== Golgi to ER traffic protein 4 homolog (GET4) in Gallus gallus ==

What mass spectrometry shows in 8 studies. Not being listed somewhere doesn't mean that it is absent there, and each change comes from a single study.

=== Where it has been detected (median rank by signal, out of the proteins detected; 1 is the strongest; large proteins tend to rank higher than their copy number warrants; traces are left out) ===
  chondrogenic micromass culture: no. 1600 of 5900 (1 study)
  brain: no. 1800 of 6300 (1 study)
  DF-1 cells: no. 1400 of 2800 (1 study)
  DF-1 cells (Gallus gallus with Infectious bursal disease virus): no. 1500 of 2900 (1 study)
  midbrain: no. 2300 of 5800 (1 study)
  bursa of Fabricius (Gallus gallus with Reticuloendotheliosis virus): no. 2400 of 5600 (1 study)
  DT40 cells: no. 2300 of 5100 (2 studies, 2100 to 2600)
  liver: no. 2500 of 5300 (1 study)